At3g49601, FUNCTIONS IN: molecular_function unknown, Arabidopsis thaliana

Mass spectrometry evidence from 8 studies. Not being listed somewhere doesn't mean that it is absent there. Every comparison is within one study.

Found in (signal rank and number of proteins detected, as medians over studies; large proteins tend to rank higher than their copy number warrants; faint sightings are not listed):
* whole plant — #3500 of 8500 (2 studies, 3200 to 3700)
* seedling — #3100 of 5000 (3 studies, 1600 to 4100)

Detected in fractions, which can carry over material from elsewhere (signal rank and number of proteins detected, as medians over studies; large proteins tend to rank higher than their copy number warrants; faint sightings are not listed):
* leaf nuclei, nuclear extract — #200 of 1600 (1 study)
* inflorescence, nuclei-enriched extract — #570 of 3200 (1 study)

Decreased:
* nitrogen starvation vs control with nitrogen, in atg5 knockout — Arabidopsis thaliana plants — 3.1-fold (n=4)
* nitrogen starvation vs control with nitrogen, in atg7 knockout — Arabidopsis thaliana plants — 4.6-fold (n=4)
* nitrogen starvation vs control with nitrogen, in atg8 nine-gene mutant — Arabidopsis thaliana plants — 3.4-fold (n=4)

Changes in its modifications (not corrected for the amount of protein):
* S341 phosphorylation (AT3G49601): phosphate vs phosphate-starved — Arabidopsis thaliana suspension cell cultures — 2.9-fold lower (n=4)
* S341 phosphorylation (AT3G49601): phosphate vs phosphite — Arabidopsis thaliana suspension cell cultures — 4.3-fold lower (n=3)
* S344 phosphorylation (AT3G49601): phosphate vs phosphate-starved — Arabidopsis thaliana suspension cell cultures — 3.2-fold lower (n=4)
* S344 phosphorylation (AT3G49601): phosphate vs phosphite — Arabidopsis thaliana suspension cell cultures — 4.3-fold lower (n=3)